Saccharomyces cerevisiae RPN10 – 26S proteasome regulatory subunit RPN10

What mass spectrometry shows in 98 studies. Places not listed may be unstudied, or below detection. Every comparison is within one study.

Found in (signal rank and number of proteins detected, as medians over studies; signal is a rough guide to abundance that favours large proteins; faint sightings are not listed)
• meiotic cells — no. 550 of 2600 (1 study)
• cultured cells — no. 680 of 2800 (89 studies, middle half 550 to 900)
• colonies — no. 920 of 2500 (1 study)

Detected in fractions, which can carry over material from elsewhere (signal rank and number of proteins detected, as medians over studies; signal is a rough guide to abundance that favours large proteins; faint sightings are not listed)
• cultured cells, cytosol — no. 450 of 2600 (1 study)
• cultured cells, soluble fraction — no. 450 of 2100 (3 studies, 260 to 570)
• cultured cells, nucleus — no. 710 of 3400 (2 studies, 530 to 900)
• cultured cells, 1,000 g pellet — no. 930 of 3900 (1 study)
• cultured cells, insoluble fraction — no. 830 of 2800 (1 study)
• cultured cells, 6,000 g pellet — no. 1200 of 4000 (1 study)

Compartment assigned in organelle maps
• proteasome — yeast cells

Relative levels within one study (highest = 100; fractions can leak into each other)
• fractions of cultured cells: cytosol 100, 1,000 g pellet 55, 3,000 g pellet 44, 6,000 g pellet 34, down to 78,000 g pellet 16

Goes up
• nitrogen limitation (C/N 30) vs carbon limitation, in Saccharomyces cerevisiae chemostat cultures at dilution rate 0.2 per hour: 1.8x (n=2)
• nitrogen limitation (C/N 50) vs carbon limitation, in Saccharomyces cerevisiae chemostat cultures at dilution rate 0.2 per hour: 2.4x (n=2)
• NatB catalytic subunit (naa20) knockout vs wild type, both in synthetic complete medium at 30 °C, in BY4741 yeast cells: 1.5x (n=4)
• 42 °C for 60 min vs 25 °C, Hsf1-depleted Msn2/4-deleted cells, in Saccharomyces cerevisiae cells: 1.8x (n=3)
• desiccated and rehydrated soluble fraction vs total lysate, in clarified lysate of Saccharomyces cerevisiae BY4742 cells from log-phase culture: 1.6x (n=3)
• 8 mM DTT (2 h) vs untreated, in whole-cell homogenate of Saccharomyces cerevisiae (strain SSY122) cells grown in SCD medium: 1.6x (n=3)
• 37 °C vs 23 °C in wild type, in mitochondria isolated from Saccharomyces cerevisiae YPH499 cells: 1.8x (n=4)

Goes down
• rpn4 deletion vs wild type, both untreated, in wild-type Saccharomyces cerevisiae cells grown in SCD medium: 1.6x (n=4)
• 12 °C vs 30 °C, in Saccharomyces cerevisiae bioethanol strain Ethanol Red grown in anaerobic glucose-limited chemostats: 4.1x (n=3)
• 37 °C for 60 min vs 25 °C, wild type, in Saccharomyces cerevisiae cells: 1.7x (n=3)
• 0.45 mM H2O2 (15 min) vs untreated, monosome fraction, in sucrose gradient fractions of formaldehyde-crosslinked cytoplasmic extracts from Saccharomyces cerevisiae BY4741 cells: 2.7x (n=4)
• 10 mM 3-AT (15 min) vs untreated, monosome fraction, in sucrose gradient fractions of formaldehyde-crosslinked cytoplasmic extracts from Saccharomyces cerevisiae BY4741 cells: 3.1x (n=4)

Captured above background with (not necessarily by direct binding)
• Mcm4-GFP pull-down vs untagged control, both untreated, in GFP-trap pull-downs from Saccharomyces cerevisiae W303 cells: 3.7x (n=4)

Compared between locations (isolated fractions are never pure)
• Elo3-isolated ER membranes vs whole cell lysate, in Saccharomyces cerevisiae cells expressing Elo3 bait grown in SCD complete medium: 2.1x lower (n=3)
• Rtn1-isolated ER membranes vs whole cell lysate, in Saccharomyces cerevisiae cells expressing Rtn1 bait grown in SCD complete medium: 1.9x lower (n=3)

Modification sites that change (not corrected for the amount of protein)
• S259 phosphorylation (P38886): 8 days of starvation vs exponential growth, both untreated, in Saccharomyces cerevisiae cells grown in SD medium: quantified only in day 8 untreated (n=3)